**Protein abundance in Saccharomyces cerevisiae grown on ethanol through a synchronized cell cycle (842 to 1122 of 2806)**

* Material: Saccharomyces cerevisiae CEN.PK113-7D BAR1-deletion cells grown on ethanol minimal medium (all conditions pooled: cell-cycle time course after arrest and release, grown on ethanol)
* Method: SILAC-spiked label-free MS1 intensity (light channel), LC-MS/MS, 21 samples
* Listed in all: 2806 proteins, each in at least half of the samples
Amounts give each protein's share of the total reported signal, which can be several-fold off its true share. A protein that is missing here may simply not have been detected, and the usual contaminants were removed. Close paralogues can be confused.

842. Uncharacterized protein YOL098C (YOL098C) [Q12496]	110 ppm
843. Synaptobrevin homolog YKT6 (YKT6) [P36015]	110 ppm
844. Periodic tryptophan protein 1 (PWP1) [P21304]	110 ppm
845. Mitochondrial import inner membrane translocase subunit TIM13 (TIM13) [P53299]	110 ppm
846. Transposon Ty1-ML2 Gag-Pol polyprotein (TY1B-ML2) [Q03434]	110 ppm
847. Transaldolase NQM1 (NQM1) [P53228]	110 ppm
848. Large ribosomal subunit protein mL38 (MRPL35) [Q06678]	110 ppm
849. Protein MSS51, mitochondrial (MSS51) [P32335]	110 ppm
850. Calmodulin (CMD1) [P06787]	110 ppm
851. H/ACA ribonucleoprotein complex subunit NOP10 (NOP10) [Q6Q547]	100 ppm
852. Proliferating cell nuclear antigen (POL30) [P15873]	100 ppm
853. Large ribosomal subunit protein mL67 (MHR1) [Q06630]	100 ppm
854. Ribosome biogenesis protein BMS1 (BMS1) [Q08965]	100 ppm
855. Glyoxylate reductase 1 (GOR1) [P53839]	100 ppm
856. U3 small nucleolar RNA-associated protein 9 (UTP9) [P38882]	100 ppm
857. Transcription elongation factor SPT6 (SPT6) [P23615]	100 ppm
858. F-actin-capping protein subunit alpha (CAP1) [P28495]	100 ppm
859. Ribosome-recycling factor, mitochondrial (RRF1) [P38771]	100 ppm
860. Ribosome assembly factor MRT4 (MRT4) [P33201]	100 ppm
861. Serine/threonine-protein phosphatase PP1-2 (GLC7) [P32598]	100 ppm
862. Mitochondrial fission 1 protein (FIS1) [P40515]	100 ppm
863. Small ribosomal subunit protein uS17m (MRPS17) [Q03246]	100 ppm
864. Phosphoribosylglycinamide formyltransferase (ADE8) [P04161]	100 ppm
865. MICOS subunit MIC26 (MIC26) [P50087]	100 ppm
866. Actin-related protein 2/3 complex subunit 2 (ARC35) [P53731]	100 ppm
867. Regulation of enolase protein 1 (REE1) [P40893]	100 ppm
868. GTP-binding protein YPT1 (YPT1) [P01123]	100 ppm
869. Small ribosomal subunit protein eS26B (RPS26B) [P39939]	100 ppm
870. Methylthioribose-1-phosphate isomerase (MRI1) [Q06489]	100 ppm
871. Eukaryotic initiation factor 4F subunit p130 (TIF4632) [P39936]	100 ppm
872. Vacuolar import and degradation protein 27 (VID27) [P40157]	100 ppm
873. Nucleolar protein 16 (NOP16) [P40007]	100 ppm
874. Heat shock protein 42 (HSP42) [Q12329]	100 ppm
875. Phosphatidylinositol transfer protein SFH5 (SFH5) [P47008]	100 ppm
876. H/ACA ribonucleoprotein complex subunit NHP2 (NHP2) [P32495]	99 ppm
877. 6,7-dimethyl-8-ribityllumazine synthase (RIB4) [P50861]	99 ppm
878. Ubiquitin-conjugating enzyme variant MMS2 (MMS2) [P53152]	99 ppm
879. ATP synthase assembly factor FMC1, mitochondrial (FMC1) [P40491]	98 ppm
880. Ribose-phosphate pyrophosphokinase 1 (PRS1) [P32895]	98 ppm
881. Probable quinone oxidoreductase (ZTA1) [P38230]	98 ppm
882. Protein phosphatase 1 regulatory subunit SDS22 (SDS22) [P36047]	98 ppm
883. Twinfilin-1 (TWF1) [P53250]	98 ppm
884. Large ribosomal subunit protein eL14B (RPL14B) [P38754]	98 ppm
885. Ribosome biogenesis protein BRX1 (BRX1) [Q08235]	98 ppm
886. Large ribosomal subunit protein uL3m (MRPL9) [P31334]	97 ppm
887. DNA mismatch repair protein MSH2 (MSH2) [P25847]	97 ppm
888. UPF0045 protein ECM15 (ECM15) [P35195]	97 ppm
889. Hydroxyacylglutathione hydrolase, cytoplasmic isozyme (GLO2) [Q05584]	97 ppm
890. Myosin-5 (MYO5) [Q04439]	97 ppm
891. Cysteine desulfurase, mitochondrial (NFS1) [P25374]	97 ppm
892. Transcription elongation factor S-II (DST1) [P07273]	97 ppm
893. Nucleolar protein 13 (NOP13) [P53883]	97 ppm
894. Large ribosomal subunit protein mL57 (MRPL15) [P36523]	96 ppm
895. E3 ubiquitin-protein ligase RSP5 (RSP5) [P39940]	96 ppm
896. Monoglyceride lipase (YJU3) [P28321]	96 ppm
897. Inositol hexakisphosphate and diphosphoinositol-pentakisphosphate kinase (VIP1) [Q06685]	96 ppm
898. Arginase (CAR1) [P00812]	96 ppm
899. V-type proton ATPase subunit d (VMA6) [P32366]	96 ppm
900. Carboxypeptidase Y inhibitor (TFS1) [P14306]	95 ppm
901. Mitogen-activated protein kinase FUS3 (FUS3) [P16892]	95 ppm
902. Actin cytoskeleton-regulatory complex protein PAN1 (PAN1) [P32521]	94 ppm
903. 6-phosphogluconolactonase 3 (SOL3) [P38858]	94 ppm
904. Glycylpeptide N-tetradecanoyltransferase (NMT1) [P14743]	94 ppm
905. Cytosine deaminase (FCY1) [Q12178]	93 ppm
906. Ubiquitin carboxyl-terminal hydrolase 3 (UBP3) [Q01477]	93 ppm
907. Large ribosomal subunit protein uL14m (MRPL38) [P35996]	93 ppm
908. Mitochondrial import inner membrane translocase subunit TIM23 (TIM23) [P32897]	93 ppm
909. Mitochondrial import inner membrane translocase subunit TIM9 (TIM9) [O74700]	93 ppm
910. Porphobilinogen deaminase (HEM3) [P28789]	92 ppm
911. Large ribosomal subunit protein uL10m (MRPL11) [P36521]	92 ppm
912. Eukaryotic translation initiation factor 3 subunit G (TIF35) [Q04067]	92 ppm
913. Large ribosomal subunit protein eL29 (RPL29) [P05747]	92 ppm
914. Imidazoleglycerol-phosphate dehydratase (HIS3) [P06633]	91 ppm
915. MICOS complex subunit MIC27 (MIC27) [P50945]	91 ppm
916. Small ribosomal subunit protein mS43 (MRP1) [P10662]	91 ppm
917. Glutathione synthetase GSH2 (GSH2) [Q08220]	91 ppm
918. Guanine nucleotide exchange factor SRM1 (SRM1) [P21827]	91 ppm
919. Exportin-1 (CRM1) [P30822]	91 ppm
920. Trans-aconitate 3-methyltransferase (TMT1) [P32643]	90 ppm
921. RNA-binding protein RMD9, mitochondrial (RMD9) [P53140]	90 ppm
922. DNA damage-inducible protein 1 (DDI1) [P40087]	90 ppm
923. Protein BIM1 (BIM1) [P40013]	89 ppm, detected in 20 of 21
924. RNA cytidine acetyltransferase (KRE33) [P53914]	89 ppm
925. Iron sulfur cluster assembly protein 1, mitochondrial (ISU1) [Q03020]	89 ppm
926. Protein SSO1 (SSO1) [P32867]	89 ppm
927. Leucine aminopeptidase 2 (LAP2) [Q10740]	88 ppm
928. Large ribosomal subunit protein uL1m (MRPL1) [Q04599]	88 ppm
929. Small ribosomal subunit protein mS47 (EHD3) [P28817]	88 ppm
930. Benzil reductase ((S)-benzoin forming) IRC24 (IRC24) [P40580]	88 ppm
931. Transposon Ty2-C Gag-Pol polyprotein (TY2B-C/TY2B-DR1) [P25384]	88 ppm
932. Signal recognition particle subunit SRP68 (SRP68) [P38687]	87 ppm
933. Tyrosine-protein phosphatase 2 (PTP2) [P29461]	87 ppm, detected in 19 of 21
934. Suppressor of yeast profilin deletion (SYP1) [P25623]	87 ppm
935. Meiotic sister-chromatid recombination protein 6, mitochondrial (MSC6) [Q08818]	87 ppm
936. Small ribosomal subunit protein mS46 (RSM28) [Q03430]	86 ppm
937. Coatomer subunit beta (SEC26) [P41810]	86 ppm
938. Tubulin-specific chaperone A (RBL2) [P48606]	86 ppm
939. Protein RFS1 (RFS1) [P38234]	86 ppm
940. Post-transcriptional regulator MKT1 (MKT1) [P40850]	86 ppm
941. F(1)-ATPase inhibitor STF1, mitochondrial (STF1) [P01098]	86 ppm
942. Cell division control protein 42 (CDC42) [P19073]	85 ppm
943. Translation machinery-associated protein 46 (TMA46) [Q12000]	85 ppm
944. Transposon Ty1-JR2 Gag polyprotein (TY1A-JR2) [P47099]	85 ppm
945. DNA-binding protein REB1 (REB1) [P21538]	85 ppm
946. 20S-pre-rRNA D-site endonuclease NOB1 (NOB1) [Q08444]	84 ppm
947. Diphthine methyl ester synthase (DPH5) [P32469]	84 ppm
948. V-type proton ATPase subunit H (VMA13) [P41807]	83 ppm
949. Protein ATP11, mitochondrial (ATP11) [P32453]	83 ppm
950. Protein MUM2 (MUM2) [P38236]	83 ppm
951. ARS-binding factor 1 (ABF1) [P14164]	83 ppm
952. Heat shock protein homolog SSE2 (SSE2) [P32590]	83 ppm
953. Partitioning protein REP2 (REP2) [P03872]	83 ppm
954. Small ribosomal subunit protein uS11m (MRPS18) [P42847]	83 ppm
955. Epsin-2 (ENT2) [Q05785]	83 ppm
956. Vesicle-associated membrane protein-associated protein SCS2 (SCS2) [P40075]	82 ppm
957. Glucosamine 6-phosphate N-acetyltransferase (GNA1) [P43577]	82 ppm
958. Fatty aldehyde dehydrogenase HFD1 (HFD1) [Q04458]	82 ppm
959. Glutamine-dependent NAD(+) synthetase (QNS1) [P38795]	82 ppm
960. DNA-directed RNA polymerase II subunit RPB11 (RPB11) [P38902]	82 ppm
961. Small ribosomal subunit protein uS19m (RSM19) [P53733]	82 ppm
962. Protein-lysine N-methyltransferase EFM5 (EFM5) [P53200]	82 ppm
963. Protein KRI1 (KRI1) [P42846]	81 ppm
964. Coatomer subunit gamma (SEC21) [P32074]	81 ppm
965. Chitin biosynthesis protein CHS5 (CHS5) [Q12114]	81 ppm
966. 3-hydroxy-3-methylglutaryl-coenzyme A reductase 1 (HMG1) [P12683]	81 ppm
967. Mitochondrial escape protein 2 (YME2) [P32843]	81 ppm
968. Small ribosomal subunit protein mS35 (RSM24) [Q03976]	81 ppm
969. Protein SDS23 (SDS23) [P53172]	81 ppm
970. Omega-amidase NIT3 (NIT3) [P49954]	81 ppm
971. Pescadillo homolog (NOP7) [P53261]	80 ppm
972. Uncharacterized peptidase YFR006W (YFR006W) [P43590]	80 ppm
973. 4-aminobutyrate aminotransferase (UGA1) [P17649]	80 ppm
974. Protein disulfide isomerase MPD2 (MPD2) [Q99316]	80 ppm
975. S-adenosylmethionine decarboxylase proenzyme (SPE2) [P21182]	80 ppm
976. Myosin-2 (MYO2) [P19524]	80 ppm
977. Large ribosomal subunit protein mL43 (MRPL51) [Q06090]	80 ppm
978. SERF-like protein YDL085C-A (YDL085C-A) [Q3E7B7]	79 ppm
979. Uncharacterized protein YNL208W (YNL208W) [P40159]	79 ppm
980. La protein homolog (LHP1) [P33399]	79 ppm
981. Ubiquitin-like protein SMT3 (SMT3) [Q12306]	79 ppm
982. UV excision repair protein RAD23 (RAD23) [P32628]	78 ppm
983. Protein THO1 (THO1) [P40040]	78 ppm
984. Copper chaperone ATX1 (ATX1) [P38636]	78 ppm
985. Large subunit GTPase 1 (LSG1) [P53145]	78 ppm
986. Hsp70 nucleotide exchange factor FES1 (FES1) [P38260]	77 ppm
987. Uridylate kinase (URA6) [P15700]	77 ppm
988. Large ribosomal subunit protein mL60 (MRPL31) [P14063]	77 ppm
989. 4-nitrophenylphosphatase (PHO13) [P19881]	77 ppm
990. COX assembly mitochondrial protein 2 (CMC2) [Q3E7A4]	77 ppm
991. Dynein light chain 1, cytoplasmic (DYN2) [Q02647]	76 ppm
992. Succinate dehydrogenase assembly factor 2, mitochondrial (SDH5) [Q08230]	76 ppm
993. Metacaspase-1 (MCA1) [Q08601]	76 ppm
994. Chromatin structure-remodeling complex subunit RSC7 (NPL6) [P32832]	76 ppm
995. Glycerol-1-phosphate phosphohydrolase 2 (GPP2) [P40106]	76 ppm
996. (R,R)-butanediol dehydrogenase (BDH1) [P39714]	76 ppm
997. Lanosterol 14-alpha demethylase CYP51 (ERG11) [P10614]	76 ppm
998. Pre-mRNA-splicing factor ATP-dependent RNA helicase PRP43 (PRP43) [P53131]	76 ppm
999. Altered inheritance of mitochondria protein 18, mitochondrial (AIM18) [P38884]	76 ppm
1000. UBX domain-containing protein 1 (SHP1) [P34223]	76 ppm
1001. Phosphatidylinositol-3-phosphatase SAC1 (SAC1) [P32368]	76 ppm
1002. Multisubstrate pseudouridine synthase 7 (PUS7) [Q08647]	75 ppm
1003. Shuttling pre-60S factor ECM1 (ECM1) [P39715]	75 ppm
1004. V-type proton ATPase subunit D (VMA8) [P32610]	74 ppm
1005. Nuclear polyadenylated RNA-binding protein 3 (NAB3) [P38996]	74 ppm
1006. Protein MAK11 (MAK11) [P20484]	74 ppm
1007. Elongator complex protein 1 (IKI3) [Q06706]	74 ppm
1008. Glutamate--cysteine ligase (GSH1) [P32477]	74 ppm
1009. Alpha-mannosidase (AMS1) [P22855]	74 ppm
1010. Protein TOM71 (TOM71) [P38825]	74 ppm
1011. Transcription initiation factor TFIID subunit 14 (TAF14) [P35189]	74 ppm
1012. ATP-dependent RNA helicase DOB1 (MTR4) [P47047]	74 ppm
1013. Large ribosomal subunit protein uL30m (MRPL33) [P20084]	74 ppm
1014. Respiratory supercomplex factor 1, mitochondrial (RCF1) [Q03713]	74 ppm
1015. Riboflavin synthase (RIB5) [P38145]	74 ppm
1016. Ribosome biogenesis protein 15 (NOP15) [P53927]	73 ppm
1017. Altered inheritance rate of mitochondria protein 29 (AIM29) [P36154]	73 ppm
1018. Small ribosomal subunit protein bS1m (MRP51) [Q02950]	73 ppm
1019. SED5-binding protein 3 (SFB3) [P38810]	73 ppm
1020. Large ribosomal subunit protein uL13m (MRPL23) [Q12487]	72 ppm
1021. Small ribosomal subunit protein bS21m (MRP21) [P38175]	72 ppm
1022. Probable dipeptidyl peptidase 3 (YOL057W) [Q08225]	72 ppm
1023. U3 small nucleolar RNA-associated protein 4 (UTP4) [Q06679]	71 ppm
1024. Protein phosphatase 2C homolog 2 (PTC2) [P39966]	71 ppm
1025. Mitochondrial acidic protein MAM33 (MAM33) [P40513]	71 ppm
1026. Sedoheptulose 1,7-bisphosphatase (SHB17) [P36136]	71 ppm
1027. Cytochrome c peroxidase, mitochondrial (CCP1) [P00431]	71 ppm
1028. tRNA(Thr) (cytosine(32)-N(3))-methyltransferase (ABP140) [Q08641]	71 ppm
1029. Folylpolyglutamate synthase (MET7) [Q08645]	71 ppm
1030. Nucleoporin NUP57 (NUP57) [P48837]	71 ppm
1031. Ribosome biogenesis protein YTM1 (YTM1) [Q12024]	70 ppm
1032. 2-isopropylmalate synthase 2, mitochondrial (LEU9) [Q12166]	70 ppm
1033. Anthranilate phosphoribosyltransferase (TRP4) [P07285]	70 ppm
1034. Adenine phosphoribosyltransferase 1 (APT1) [P49435]	70 ppm
1035. Protein CBP3, mitochondrial (CBP3) [P21560]	70 ppm
1036. Uncharacterized isomerase YHI9 (YHI9) [P38765]	70 ppm
1037. Large ribosomal subunit protein uL5m (MRPL7) [P36519]	70 ppm
1038. DNA-directed RNA polymerase II subunit RPB4 (RPB4) [P20433]	70 ppm
1039. DNA-directed RNA polymerases I, II, and III subunit RPABC2 (RPO26) [P20435]	70 ppm
1040. Phosphomevalonate kinase (ERG8) [P24521]	70 ppm
1041. Nuclear cap-binding protein subunit 2 (CBC2) [Q08920]	69 ppm
1042. DNA-directed RNA polymerases I, II, and III subunit RPABC5 (RPB10) [P22139]	69 ppm
1043. SAGA complex/transcription factor TFIID complex subunit TAF12 (TAF12) [Q03761]	69 ppm
1044. Ubiquitin-binding protein CUE5 (CUE5) [Q08412]	69 ppm
1045. ATP-dependent (S)-NAD(P)H-hydrate dehydratase (NNR2) [P36059]	69 ppm
1046. NADPH--cytochrome P450 reductase (NCP1) [P16603]	68 ppm
1047. Protein transport protein SSS1 (SSS1) [P35179]	68 ppm
1048. Histone H3 (HHT1) [P61830]	68 ppm
1049. ADP-ribose pyrophosphatase (YSA1) [Q01976]	68 ppm
1050. Actin cytoskeleton-regulatory complex protein SLA1 (SLA1) [P32790]	67 ppm
1051. Vacuolar protein 8 (VAC8) [P39968]	67 ppm
1052. Suppressor of kinetochore protein 1 (SKP1) [P52286]	67 ppm
1053. Cell division control protein 53 (CDC53) [Q12018]	67 ppm
1054. Assembly factor CBP4 (CBP4) [P37267]	67 ppm
1055. H/ACA ribonucleoprotein complex subunit GAR1 (GAR1) [P28007]	67 ppm
1056. Translation initiation factor eIF2B subunit gamma (GCD1) [P09032]	66 ppm
1057. Large ribosomal subunit protein uL16m (MRPL16) [P38064]	66 ppm
1058. Ribose-phosphate pyrophosphokinase 4 (PRS4) [P38063]	66 ppm
1059. Large ribosomal subunit protein mL58 (MRPL20) [P22354]	66 ppm
1060. Phosphatidylinositol transfer protein CSR1 (CSR1) [Q06705]	65 ppm
1061. Chorismate mutase (ARO7) [P32178]	65 ppm
1062. Protein phosphatase 2C homolog 3 (PTC3) [P34221]	65 ppm
1063. Putative Xaa-Pro aminopeptidase FRA1 (FRA1) [Q07825]	65 ppm
1064. Cyclin-dependent kinase 1 (CDC28) [P00546]	65 ppm
1065. Protein BFR2 (BFR2) [Q06631]	65 ppm
1066. Cytochrome c oxidase assembly protein COX20, mitochondrial (COX20) [Q04935]	65 ppm
1067. Ribosomal RNA small subunit methyltransferase NEP1 (EMG1) [Q06287]	65 ppm
1068. Tubulin alpha-3 chain (TUB3) [P09734]	64 ppm
1069. Protein HGH1 (HGH1) [P48362]	64 ppm
1070. Succinate dehydrogenase assembly factor 3, mitochondrial (SDH7) [Q04401]	64 ppm
1071. Succinate dehydrogenase [ubiquinone] cytochrome b small subunit, mitochondrial (SDH4) [P37298]	64 ppm
1072. Heat shock protein SSA4 (SSA4) [P22202]	64 ppm
1073. Peroxisomal membrane protein PEX25 (PEX25) [Q02969]	64 ppm, detected in 18 of 21
1074. Signal recognition particle subunit SRP54 (SRP54) [P20424]	64 ppm
1075. Mitochondrial 2-oxodicarboxylate carrier 2 (ODC2) [Q99297]	64 ppm
1076. Small ribosomal subunit protein uS2m (MRP4) [P32902]	64 ppm
1077. Protein SSO2 (SSO2) [P39926]	63 ppm
1078. Orotidine 5'-phosphate decarboxylase (URA3) [P03962]	63 ppm
1079. Multiple RNA-binding domain-containing protein 1 (MRD1) [Q06106]	63 ppm
1080. Thymidylate synthase (CDC21) [P06785]	62 ppm
1081. Oxaloacetate tautomerase FMP41, mitochondrial (FMP41) [P53889]	62 ppm
1082. FK506-binding protein 4 (FPR4) [Q06205]	62 ppm
1083. UBP3-associated protein BRE5 (BRE5) [P53741]	62 ppm
1084. Signal recognition particle subunit SEC65 (SEC65) [P29478]	62 ppm
1085. 5-aminolevulinate synthase, mitochondrial (HEM1) [P09950]	62 ppm
1086. Mitochondrial oxaloacetate transport protein (OAC1) [P32332]	62 ppm
1087. Phosphoadenosine phosphosulfate reductase (MET16) [P18408]	62 ppm
1088. H/ACA ribonucleoprotein complex non-core subunit NAF1 (NAF1) [P53919]	62 ppm, detected in 19 of 21
1089. COMPASS component SWD1 (SWD1) [P39706]	62 ppm, detected in 16 of 21
1090. Large ribosomal subunit protein uL23m (MRP20) [P32387]	62 ppm
1091. Large ribosomal subunit protein uL22m (MRPL22) [P53881]	62 ppm
1092. Uncharacterized membrane protein YML131W (YML131W) [Q03102]	62 ppm
1093. Proteasome subunit beta type-3 (PUP3) [P25451]	61 ppm
1094. Glycerol kinase (GUT1) [P32190]	61 ppm
1095. Large ribosomal subunit protein eL22B (RPL22B) [P56628]	61 ppm
1096. Succinate dehydrogenase [ubiquinone] cytochrome b subunit, mitochondrial (SDH3) [P33421]	61 ppm
1097. Protein phosphatase PP2A regulatory subunit B (CDC55) [Q00362]	61 ppm
1098. Uncharacterized hydrolase YOR131C (YOR131C) [Q12486]	61 ppm
1099. Casein kinase II subunit alpha' (CKA2) [P19454]	61 ppm
1100. Ribosome biogenesis protein ENP2 (ENP2) [P48234]	61 ppm
1101. Small ribosomal subunit protein uS8m (MRPS8) [Q03799]	61 ppm
1102. Ribosome assembly protein RRB1 (RRB1) [Q04225]	61 ppm
1103. UPF0674 endoplasmic reticulum membrane protein YNR021W (YNR021W) [P53723]	61 ppm
1104. Restriction of telomere capping protein 3 (RTC3) [P38804]	61 ppm
1105. Nucleolar complex protein 2 (NOC2) [P39744]	60 ppm
1106. Inactive diphosphatase DCS2 (DCS2) [Q12123]	60 ppm
1107. Serine/threonine-protein phosphatase T (PPT1) [P53043]	60 ppm
1108. Small ribosomal subunit protein uS15m (MRPS28) [P21771]	60 ppm
1109. Enhancer of translation termination 1 (ETT1) [Q08421]	60 ppm
1110. GPN-loop GTPase 1 (NPA3) [P47122]	60 ppm
1111. 5'-3' exoribonuclease 2 (RAT1) [Q02792]	60 ppm
1112. Translation initiation factor eIF2B subunit delta (GCD2) [P12754]	60 ppm
1113. Vacuolar protein-sorting-associated protein 46 (DID2) [P69771]	59 ppm
1114. Probable family 17 glucosidase SCW4 (SCW4) [P53334]	59 ppm
1115. Protein AIM2 (AIM2) [P39721]	59 ppm
1116. Large ribosomal subunit protein mL49 (IMG2) [P25642]	59 ppm
1117. Large ribosomal subunit protein bL19m (IMG1) [P25626]	59 ppm
1118. Bud site selection protein 20 (BUD20) [Q08004]	59 ppm
1119. Pyridoxamine 5'-phosphate oxidase homolog (YPR172W) [Q06608]	59 ppm
1120. Glutamate 5-kinase (PRO1) [P32264]	59 ppm
1121. GTP-binding protein RHO3 (RHO3) [Q00245]	58 ppm
1122. Actin-related protein 2/3 complex subunit 3 (ARC18) [Q05933]	58 ppm